ATP synthase gamma chain (atpG), Proteus mirabilis

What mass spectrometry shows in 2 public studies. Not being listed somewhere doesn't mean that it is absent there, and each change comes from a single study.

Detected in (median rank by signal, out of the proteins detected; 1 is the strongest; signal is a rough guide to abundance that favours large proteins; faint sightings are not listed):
* cultured cells — #150 of 1700 (1 study)
* biofilm (Proteus mirabilis with Escherichia coli) — #560 of 5300 (1 study)
* biofilm (Proteus mirabilis with Escherichia coli with Enterococcus faecalis) — #600 of 5700 (1 study)
* biofilm (Proteus mirabilis with Enterococcus faecalis) — #610 of 5000 (1 study)